## Vitis vinifera 4-hydroxy-3-methylbut-2-enyl diphosphate reductase (VIT_03s0063g02030)

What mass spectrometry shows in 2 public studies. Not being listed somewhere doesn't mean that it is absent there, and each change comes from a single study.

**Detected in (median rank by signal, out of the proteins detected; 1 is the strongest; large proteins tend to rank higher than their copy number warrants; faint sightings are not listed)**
- leaf	rank 280 of 2900 (1 study)
- leaf (Vitis vinifera with Grapevine red blotch virus)	rank 300 of 3000 (1 study)
- young leaf	rank 510 of 2400 (1 study)
- young leaf (Vitis vinifera with Grapevine red blotch virus)	rank 560 of 2400 (1 study)
- berry skin (Vitis vinifera with Vitis labrusca)	rank 510 of 820 (1 study)
- berry skin	rank 590 of 1000 (1 study)
- berry skin (Vitis vinifera with Vitis berlandieri with Vitis riparia)	rank 640 of 1000 (1 study)
- leaf petiole (Vitis vinifera with Grapevine red blotch virus)	rank 1700 of 4000 (1 study)
- leaf petiole	rank 1800 of 3900 (1 study)